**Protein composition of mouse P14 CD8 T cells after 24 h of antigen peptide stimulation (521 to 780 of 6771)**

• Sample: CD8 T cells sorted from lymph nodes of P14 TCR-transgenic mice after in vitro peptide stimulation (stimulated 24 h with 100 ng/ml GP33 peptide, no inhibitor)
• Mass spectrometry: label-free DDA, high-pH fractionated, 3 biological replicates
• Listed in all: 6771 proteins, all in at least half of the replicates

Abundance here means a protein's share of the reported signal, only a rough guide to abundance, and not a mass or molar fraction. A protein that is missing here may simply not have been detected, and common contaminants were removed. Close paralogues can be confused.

• Structural maintenance of chromosomes flexible hinge domain-containing protein 1 (Smchd1) [Q6P5D8]: 360 ppm
• Heterogeneous nuclear ribonucleoprotein H (Hnrnph1) [O35737]: 360 ppm
• pre-rRNA 2'-O-ribose RNA methyltransferase FTSJ3 (Ftsj3) [Q9DBE9]: 350 ppm
• ATP synthase F(1) complex subunit gamma, mitochondrial (Atp5f1c) [Q91VR2]: 350 ppm
• T-cell-specific guanine nucleotide triphosphate-binding protein 1 (Tgtp1/Tgtp2) [Q62293]: 350 ppm
• Dipeptidyl peptidase 3 (Dpp3) [Q99KK7]: 350 ppm
• Sarcoplasmic/endoplasmic reticulum calcium ATPase 2 (Atp2a2) [O55143]: 350 ppm
• Glutathione S-transferase P 1 (Gstp1/Gstp2) [P19157]: 350 ppm
• T-cell surface glycoprotein CD5 (Cd5) [P13379]: 350 ppm
• Poly [ADP-ribose] polymerase 1 (Parp1) [P11103]: 350 ppm
• Large ribosomal subunit protein eL29 (Rpl29) [P47915]: 350 ppm
• GTP-binding protein 4 (Gtpbp4) [Q99ME9]: 350 ppm
• Proteasome activator complex subunit 2 (Psme2) [P97372]: 340 ppm
• Ribonuclease inhibitor (Rnh1) [Q91VI7]: 340 ppm
• Threonine--tRNA ligase 1, cytoplasmic (Tars1) [Q9D0R2]: 340 ppm
• Transportin-1 (Tnpo1) [Q8BFY9]: 340 ppm
• Cysteine and histidine-rich domain-containing protein 1 (Chordc1) [Q9D1P4]: 340 ppm
• RNA binding motif protein, X-linked-like-1 (Rbmxl1) [Q91VM5]: 340 ppm
• Tyrosine-protein kinase BAZ1B (Baz1b) [Q9Z277]: 340 ppm
• Ornithine aminotransferase, mitochondrial (Oat) [P29758]: 340 ppm
• 3-ketoacyl-CoA thiolase, mitochondrial (Acaa2) [Q8BWT1]: 340 ppm
• Serrate RNA effector molecule homolog (Srrt) [Q99MR6]: 340 ppm
• KH domain-containing, RNA-binding, signal transduction-associated protein 1 (Khdrbs1) [Q60749]: 340 ppm
• Small nuclear ribonucleoprotein Sm D3 (Snrpd3) [P62320]: 340 ppm
• Tyrosine--tRNA ligase, cytoplasmic (Yars1) [Q91WQ3]: 340 ppm
• Heterogeneous nuclear ribonucleoprotein Q (Hnrnpr) [Q8VHM5]: 340 ppm
• Guanine nucleotide-binding protein G(i) subunit alpha-2 (Gnai2) [P08752]: 340 ppm
• Midasin (Mdn1) [A2ANY6]: 330 ppm
• Nucleolar transcription factor 1 (Ubtf) [P25976]: 330 ppm
• ATP-binding cassette sub-family F member 1 (Abcf1) [Q6P542]: 330 ppm
• Cytosol aminopeptidase (Lap3) [Q9CPY7]: 330 ppm
• Mitotic checkpoint protein BUB3 (Bub3) [Q9WVA3]: 330 ppm
• Ubiquitin-conjugating enzyme E2 N (Ube2n) [P61089]: 330 ppm
• Isocitrate dehydrogenase [NAD] subunit alpha, mitochondrial (Idh3a) [Q9D6R2]: 330 ppm
• Sodium/potassium-transporting ATPase subunit beta-3 (Atp1b3) [P97370]: 330 ppm
• RNA cytidine acetyltransferase (Nat10) [Q8K224]: 330 ppm
• RNA-binding protein 39 (Rbm39) [Q8VH51]: 330 ppm
• 26S proteasome non-ATPase regulatory subunit 13 (Psmd13) [Q9WVJ2]: 330 ppm
• Nuclear pore complex protein Nup155 (Nup155) [Q99P88]: 330 ppm
• Eukaryotic peptide chain release factor GTP-binding subunit ERF3A (Gspt1) [Q8R050]: 330 ppm
• Lymphocyte-specific protein 1 (Lsp1) [P19973]: 330 ppm
• Mitogen-activated protein kinase 1 (Mapk1) [P63085]: 330 ppm
• Septin-2 (Septin2) [P42208]: 320 ppm
• Eukaryotic translation initiation factor 5 (Eif5) [P59325]: 320 ppm
• Ran-specific GTPase-activating protein (Ranbp1) [P34022]: 320 ppm
• Lon protease homolog, mitochondrial (Lonp1) [Q8CGK3]: 320 ppm
• ATP-dependent 6-phosphofructokinase, liver type (Pfkl) [P12382]: 320 ppm
• Flap endonuclease 1 (Fen1) [P39749]: 320 ppm
• Guanine nucleotide-binding protein G(I)/G(S)/G(T) subunit beta-2 (Gnb2) [P62880]: 320 ppm
• Basigin (Bsg) [P18572]: 320 ppm
• U2 small nuclear ribonucleoprotein A' (Snrpa1) [P57784]: 320 ppm
• UDP-glucose:glycoprotein glucosyltransferase 1 (Uggt1) [Q6P5E4]: 320 ppm
• Aminoacyl tRNA synthase complex-interacting multifunctional protein 1 (Aimp1) [P31230]: 320 ppm
• Actin-related protein 2/3 complex subunit 4 (Arpc4) [P59999]: 320 ppm
• SNW domain-containing protein 1 (Snw1) [Q9CSN1]: 320 ppm
• PC4 and SFRS1-interacting protein (Psip1) [Q99JF8]: 320 ppm
• Prothymosin alpha (Ptma) [P26350]: 310 ppm
• Tripeptidyl-peptidase 2 (Tpp2) [Q64514]: 310 ppm
• Apoptotic chromatin condensation inducer in the nucleus (Acin1) [Q9JIX8]: 310 ppm
• Glutaredoxin-3 (Glrx3) [Q9CQM9]: 310 ppm
• Glutaminase kidney isoform, mitochondrial (Gls) [D3Z7P3]: 310 ppm
• ATP-dependent RNA helicase DDX39A (Ddx39a) [Q8VDW0]: 310 ppm
• Importin subunit alpha-1 (Kpna2) [P52293]: 310 ppm
• Eukaryotic translation initiation factor 2A (Eif2a) [Q8BJW6]: 310 ppm
• 28 kDa heat- and acid-stable phosphoprotein (Pdap1) [Q3UHX2]: 310 ppm
• Thioredoxin-dependent peroxide reductase, mitochondrial (Prdx3) [P20108]: 310 ppm
• Rho guanine nucleotide exchange factor 1 (Arhgef1) [Q61210]: 310 ppm
• Isocitrate dehydrogenase [NADP], mitochondrial (Idh2) [P54071]: 310 ppm
• Acetyl-CoA acetyltransferase, mitochondrial (Acat1) [Q8QZT1]: 310 ppm
• Protein PRRC2C (Prrc2c) [Q3TLH4]: 310 ppm
• AP-2 complex subunit beta (Ap2b1) [Q9DBG3]: 310 ppm
• Eukaryotic translation initiation factor 4 gamma 2 (Eif4g2) [Q62448]: 310 ppm
• Nucleosome assembly protein 1-like 4 (Nap1l4) [Q78ZA7]: 310 ppm
• Electron transfer flavoprotein subunit alpha, mitochondrial (Etfa) [Q99LC5]: 310 ppm
• Clustered mitochondria protein homolog (Cluh) [Q5SW19]: 310 ppm
• Ubiquitin-associated protein 2-like (Ubap2l) [Q80X50]: 300 ppm
• Ribosomal protein eL22-like 1 (Rpl22l1) [Q9D7S7]: 300 ppm
• Microtubule-associated protein 4 (Map4) [P27546]: 300 ppm
• Dedicator of cytokinesis protein 10 (Dock10) [Q8BZN6]: 300 ppm
• Host cell factor 1 (Hcfc1) [Q61191]: 300 ppm
• Eukaryotic translation initiation factor 6 (Eif6) [O55135]: 300 ppm
• Calponin-2 (Cnn2) [Q08093]: 300 ppm
• Proteasome subunit beta type-3 (Psmb3) [Q9R1P1]: 300 ppm
• Coatomer subunit beta' (Copb2) [O55029]: 300 ppm
• Transcription elongation factor SPT5 (Supt5h) [O55201]: 300 ppm
• Phenylalanine--tRNA ligase alpha subunit (Farsa) [Q8C0C7]: 300 ppm
• Long-chain-fatty-acid--CoA ligase 4 (Acsl4) [Q9QUJ7]: 300 ppm
• Guanylate-binding protein 2 (Gbp2) [Q9Z0E6]: 300 ppm
• Heterochromatin protein 1-binding protein 3 (Hp1bp3) [Q3TEA8]: 300 ppm
• Eukaryotic initiation factor 4A-III (Eif4a3) [Q91VC3]: 300 ppm
• Ribosome biogenesis protein WDR12 (Wdr12) [Q9JJA4]: 290 ppm
• Trifunctional enzyme subunit beta, mitochondrial (Hadhb) [Q99JY0]: 290 ppm
• Sister chromatid cohesion protein PDS5 homolog A (Pds5a) [Q6A026]: 290 ppm
• Nuclear autoantigen Sp-100 (Sp100) [O35892]: 290 ppm
• Non-selective voltage-gated ion channel VDAC3 (Vdac3) [Q60931]: 290 ppm
• Structural maintenance of chromosomes protein 4 (Smc4) [Q8CG47]: 290 ppm
• Acetyl-CoA carboxylase 1 (Acaca) [Q5SWU9]: 290 ppm
• m7GpppX diphosphatase (Dcps) [Q9DAR7]: 290 ppm
• Polyadenylate-binding protein (Pabpc4) [Q6PHQ9]: 290 ppm
• SAP domain-containing ribonucleoprotein (Sarnp) [Q9D1J3]: 290 ppm
• MKI67 FHA domain-interacting nucleolar phosphoprotein (Nifk) [Q91VE6]: 290 ppm
• Nuclear pore complex protein Nup133 (Nup133) [Q8R0G9]: 290 ppm
• Heat shock 70 kDa protein 14 (Hspa14) [Q99M31]: 290 ppm
• 5'(3')-deoxyribonucleotidase, cytosolic type (Nt5c) [Q9JM14]: 290 ppm
• RNA-binding protein Raly (Raly) [Q64012]: 290 ppm
• 4-trimethylaminobutyraldehyde dehydrogenase (Aldh9a1) [Q9JLJ2]: 290 ppm
• Delta-1-pyrroline-5-carboxylate synthase (Aldh18a1) [Q9Z110]: 290 ppm
• Annexin A5 (Anxa5) [P48036]: 290 ppm
• Probable ATP-dependent RNA helicase DDX17 (Ddx17) [Q501J6]: 280 ppm
• SUMO-activating enzyme subunit 1 (Sae1) [Q9R1T2]: 280 ppm
• Calumenin (Calu) [O35887]: 280 ppm
• DNA-directed RNA polymerase II subunit RPB1 (Polr2a) [P08775]: 280 ppm
• Drebrin-like protein (Dbnl) [Q62418]: 280 ppm
• Myosin regulatory light chain 12B (Myl12b) [Q3THE2]: 280 ppm
• Nuclear factor NF-kappa-B p100 subunit (Nfkb2) [Q9WTK5]: 280 ppm
• mRNA turnover protein 4 homolog (Mrto4) [Q9D0I8]: 280 ppm
• Ribosomal protein S6 kinase alpha-1 (Rps6ka1) [P18653]: 280 ppm
• Serine/threonine-protein kinase 4 (Stk4) [Q9JI11]: 280 ppm
• Ribonucleoside-diphosphate reductase subunit M2 (Rrm2) [P11157]: 280 ppm
• Glycine--tRNA ligase (Gars1) [Q9CZD3]: 280 ppm
• Platelet-activating factor acetylhydrolase IB subunit beta (Pafah1b1) [P63005]: 280 ppm
• UDP-N-acetylglucosamine--peptide N-acetylglucosaminyltransferase 110 kDa subunit (Ogt) [Q8CGY8]: 280 ppm
• Exosome complex component 10 (Exosc10) [P56960]: 280 ppm
• Large ribosomal subunit protein eL36 (Rpl36) [P47964]: 280 ppm
• Cytoskeleton-associated protein 5 (Ckap5) [A2AGT5]: 280 ppm
• Splicing factor 1 (Sf1) [Q64213]: 280 ppm
• Glucosidase 2 subunit beta (Prkcsh) [O08795]: 280 ppm
• Interleukin enhancer-binding factor 3 (Ilf3) [Q9Z1X4]: 280 ppm
• Proteasome activator complex subunit 3 (Psme3) [P61290]: 280 ppm
• U1 small nuclear ribonucleoprotein A (Snrpa) [Q62189]: 280 ppm
• F-actin-capping protein subunit alpha-2 (Capza2) [P47754]: 270 ppm
• RNA-binding protein 8A (Rbm8a) [Q9CWZ3]: 270 ppm
• Dihydrolipoyllysine-residue succinyltransferase component of 2-oxoglutarate dehydrogenase complex, mitochondrial (Dlst) [Q9D2G2]: 270 ppm
• Polypyrimidine tract-binding protein 3 (Ptbp3) [Q8BHD7]: 270 ppm
• U3 small nucleolar RNA-associated protein 14 homolog A (Utp14a) [Q640M1]: 270 ppm
• Superoxide dismutase [Cu-Zn] (Sod1) [P08228]: 270 ppm
• DNA ligase 1 (Lig1) [P37913]: 270 ppm
• ATP-dependent RNA helicase DDX19A (Ddx19a) [Q61655]: 270 ppm
• Ubiquitin-conjugating enzyme E2 L3 (Ube2l3) [P68037]: 270 ppm
• Protein arginine N-methyltransferase 5 (Prmt5) [Q8CIG8]: 270 ppm
• Endoplasmic reticulum aminopeptidase 1 (Erap1) [Q9EQH2]: 270 ppm
• Lanosterol 14-alpha demethylase (Cyp51a1) [Q8K0C4]: 270 ppm
• Glutamine--tRNA ligase (Qars1) [Q8BML9]: 270 ppm
• Nucleoplasmin-3 (Npm3) [Q9CPP0]: 270 ppm
• DNA mismatch repair protein Msh2 (Msh2) [P43247]: 270 ppm
• Large ribosomal subunit protein eL42 (Rpl36a) [P83882]: 270 ppm
• DnaJ homolog subfamily C member 9 (Dnajc9) [Q91WN1]: 270 ppm
• Transforming protein RhoA (Rhoa) [Q9QUI0]: 270 ppm
• Proteasome adapter and scaffold protein ECM29 (Ecpas) [Q6PDI5]: 270 ppm
• Structural maintenance of chromosomes protein 2 (Smc2) [Q8CG48]: 270 ppm
• Adenosine 5'-monophosphoramidase HINT1 (Hint1) [P70349]: 270 ppm
• Ribose-phosphate pyrophosphokinase 1 (Prps1) [Q9D7G0]: 270 ppm
• Septin-6 (Septin6) [Q9R1T4]: 270 ppm
• U3 small nucleolar ribonucleoprotein protein MPP10 (Mphosph10) [Q810V0]: 260 ppm
• 5'-3' exoribonuclease 2 (Xrn2) [Q9DBR1]: 260 ppm
• Glycerol-3-phosphate dehydrogenase, mitochondrial (Gpd2) [Q64521]: 260 ppm
• U4/U6 small nuclear ribonucleoprotein Prp31 (Prpf31) [Q8CCF0]: 260 ppm
• Amidophosphoribosyltransferase (Ppat) [Q8CIH9]: 260 ppm
• Probable ATP-dependent RNA helicase DDX46 (Ddx46) [Q569Z5]: 260 ppm
• CCR4-NOT transcription complex subunit 1 (Cnot1) [Q6ZQ08]: 260 ppm
• Eukaryotic translation initiation factor 3 subunit K (Eif3k) [Q9DBZ5]: 260 ppm
• Probable ATP-dependent RNA helicase DDX27 (Ddx27) [Q921N6]: 260 ppm
• ATP-dependent RNA helicase DDX42 (Ddx42) [Q810A7]: 260 ppm
• Dihydrofolate reductase (Dhfr) [P00375]: 260 ppm
• Early endosome antigen 1 (Eea1) [Q8BL66]: 260 ppm
• Probable ATP-dependent RNA helicase DDX6 (Ddx6) [P54823]: 260 ppm
• Proto-oncogene tyrosine-protein kinase LCK (Lck) [P06240]: 260 ppm
• Glutathione reductase, mitochondrial (Gsr) [P47791]: 260 ppm
• Ribosome biogenesis protein BOP1 (Bop1) [P97452]: 260 ppm
• Serine/threonine-protein kinase 26 (Stk26) [Q99JT2]: 260 ppm
• CTP synthase 1 (Ctps1) [P70698]: 260 ppm
• Large ribosomal subunit protein eL33 (Rpl35a) [O55142]: 260 ppm
• Serine/arginine-rich splicing factor 5 (Srsf5) [O35326]: 260 ppm
• Ubiquitin-like modifier-activating enzyme 6 (Uba6) [Q8C7R4]: 250 ppm
• Protein mago nashi homolog (Magoh/Magohb) [P61327]: 250 ppm
• DNA polymerase delta catalytic subunit (Pold1) [P52431]: 250 ppm
• Replication protein A 70 kDa DNA-binding subunit (Rpa1) [Q8VEE4]: 250 ppm
• Cytosolic acyl coenzyme A thioester hydrolase (Acot7) [Q91V12]: 250 ppm
• Ubiquitin carboxyl-terminal hydrolase 5 (Usp5) [P56399]: 250 ppm
• Interferon regulatory factor 8 (Irf8) [P23611]: 250 ppm
• WD40 repeat-containing protein SMU1 (Smu1) [Q3UKJ7]: 250 ppm
• Alpha-soluble NSF attachment protein (Napa) [Q9DB05]: 250 ppm
• Regulator of chromosome condensation (Rcc1) [Q8VE37]: 250 ppm
• Nuclear pore complex protein Nup107 (Nup107) [Q8BH74]: 250 ppm
• NAD-dependent malic enzyme, mitochondrial (Me2) [Q99KE1]: 240 ppm
• Signal recognition particle subunit SRP54 (Srp54) [P14576]: 240 ppm
• Transformer-2 protein homolog beta (Tra2b) [P62996]: 240 ppm
• Protein SON (Son) [Q9QX47]: 240 ppm
• E3 ubiquitin-protein ligase RNF213 (Rnf213) [E9Q555]: 240 ppm
• Nucleolar protein 14 (Nop14) [Q8R3N1]: 240 ppm
• Transducin beta-like protein 3 (Tbl3) [Q8C4J7]: 240 ppm
• Gelsolin (Gsn) [P13020]: 240 ppm
• Splicing factor 3A subunit 3 (Sf3a3) [Q9D554]: 240 ppm
• U4/U6.U5 tri-snRNP-associated protein 1 (Sart1) [Q9Z315]: 240 ppm
• Splicing factor U2AF 35 kDa subunit (U2af1) [Q9D883]: 240 ppm
• Sorting nexin-5 (Snx5) [Q9D8U8]: 240 ppm
• Casein kinase II subunit beta (Csnk2b) [P67871]: 240 ppm
• WD repeat-containing protein 3 (Wdr3) [Q8BHB4]: 240 ppm
• Importin subunit alpha-4 (Kpna3) [O35344]: 240 ppm
• Microtubule-associated protein RP/EB family member 1 (Mapre1) [Q61166]: 240 ppm
• Bridging integrator 2 (Bin2) [D3Z6Q9]: 240 ppm
• Eukaryotic translation initiation factor 1 (Eif1) [P48024]: 240 ppm
• Calpain-1 catalytic subunit (Capn1) [O35350]: 240 ppm
• Chloride intracellular channel protein 4 (Clic4) [Q9QYB1]: 240 ppm
• Ubiquitin-like FUBI-ribosomal protein eS30 fusion protein (Fau) [P62862]: 240 ppm
• U11/U12 small nuclear ribonucleoprotein 48 kDa protein (Snrnp48) [Q9D361]: 240 ppm, found in 2 of 3
• N-alpha-acetyltransferase 15, NatA auxiliary subunit (Naa15) [Q80UM3]: 240 ppm
• Developmentally-regulated GTP-binding protein 1 (Drg1) [P32233]: 240 ppm
• La-related protein 4 (Larp4) [Q8BWW4]: 230 ppm
• 26S proteasome non-ATPase regulatory subunit 14 (Psmd14) [O35593]: 230 ppm
• Inosine-5'-monophosphate dehydrogenase 1 (Impdh1) [P50096]: 230 ppm
• Obg-like ATPase 1 (Ola1) [Q9CZ30]: 230 ppm
• DNA-directed RNA polymerase II subunit RPB2 (Polr2b) [Q8CFI7]: 230 ppm
• Pyrin and HIN domain-containing protein 1 (Pyhin1/Ifi214) [Q8BV49]: 230 ppm
• Serine/threonine-protein phosphatase 5 (Ppp5c) [Q60676]: 230 ppm
• Transcription elongation factor SPT6 (Supt6h) [Q62383]: 230 ppm
• Glycylpeptide N-tetradecanoyltransferase 1 (Nmt1) [O70310]: 230 ppm
• Dynamin-2 (Dnm2) [P39054]: 230 ppm
• Cell growth-regulating nucleolar protein (Lyar) [Q08288]: 230 ppm
• Ubiquitin carboxyl-terminal hydrolase 14 (Usp14) [Q9JMA1]: 230 ppm
• Dolichyl-diphosphooligosaccharide--protein glycosyltransferase 48 kDa subunit (Ddost) [O54734]: 230 ppm
• Dihydrolipoyl dehydrogenase, mitochondrial (Dld) [O08749]: 230 ppm
• Large ribosomal subunit protein P2 (Rplp2) [P99027]: 230 ppm
• Galectin-1 (Lgals1) [P16045]: 230 ppm
• Ras-related protein Rab-1A (Rab1a) [P62821]: 230 ppm
• Bleomycin hydrolase (Blmh) [Q8R016]: 230 ppm
• Serine/arginine-rich splicing factor 1 (Srsf1) [Q6PDM2]: 230 ppm
• U5 small nuclear ribonucleoprotein 40 kDa protein (Snrnp40) [Q6PE01]: 230 ppm
• Protein transport protein Sec31A (Sec31a) [Q3UPL0]: 230 ppm
• Ubiquitin-conjugating enzyme E2 variant 1 (Ube2v1) [Q9CZY3]: 230 ppm
• Ras-related protein Rab-11B (Rab11b/Rab11a) [P46638]: 230 ppm
• Bcl-2-associated transcription factor 1 (Bclaf1) [Q8K019]: 230 ppm
• SWI/SNF complex subunit SMARCC1 (Smarcc1) [P97496]: 220 ppm
• Cysteine--tRNA ligase, cytoplasmic (Cars1) [Q9ER72]: 220 ppm
• DNA mismatch repair protein Msh6 (Msh6) [P54276]: 220 ppm
• Guanine nucleotide-binding protein-like 3 (Gnl3) [Q8CI11]: 220 ppm
• CCHC-type zinc finger nucleic acid binding protein (Cnbp) [P53996]: 220 ppm
• Galactokinase (Galk1) [Q9R0N0]: 220 ppm
• eIF5-mimic protein 2 (Bzw1) [Q9CQC6]: 220 ppm
• Superkiller complex protein 8 (Skic8) [Q9ERF3]: 220 ppm
• Ubiquitin carboxyl-terminal hydrolase isozyme L5 (Uchl5) [Q9WUP7]: 220 ppm
• Exosome complex exonuclease RRP44 (Dis3) [Q9CSH3]: 220 ppm
• Transmembrane emp24 domain-containing protein 10 (Tmed10) [Q9D1D4]: 220 ppm
• Peptidyl-prolyl cis-trans isomerase FKBP1A (Fkbp1a) [P26883]: 220 ppm
• Signal recognition particle subunit SRP72 (Srp72) [F8VQC1]: 220 ppm
• Serine/arginine-rich splicing factor 6 (Srsf6) [Q3TWW8]: 220 ppm
• Nuclear pore complex protein Nup153 (Nup153) [E9Q3G8]: 220 ppm
• Heme oxygenase 2 (Hmox2) [O70252]: 220 ppm
• Small ubiquitin-related modifier 2 (Sumo2) [P61957]: 220 ppm
• Long-chain specific acyl-CoA dehydrogenase, mitochondrial (Acadl) [P51174]: 220 ppm
• Ataxin-2-like protein (Atxn2l) [Q7TQH0]: 220 ppm
• Protein DEK (Dek) [Q7TNV0]: 220 ppm
• Ribonucleoprotein PTB-binding 1 (Raver1) [Q9CW46]: 220 ppm
• Osteoclast-stimulating factor 1 (Ostf1) [Q62422]: 220 ppm
• Actin-like protein 6A (Actl6a) [Q9Z2N8]: 220 ppm
• DnaJ homolog subfamily C member 7 (Dnajc7) [Q9QYI3]: 220 ppm
• ERO1-like protein alpha (Ero1a) [Q8R180]: 220 ppm
• Heterogeneous nuclear ribonucleoprotein L-like (Hnrnpll) [Q921F4]: 220 ppm
• E3 ubiquitin-protein ligase CBL-B (Cblb) [Q3TTA7]: 220 ppm
• Ribosomal RNA processing protein 1 homolog B (Rrp1b) [Q91YK2]: 220 ppm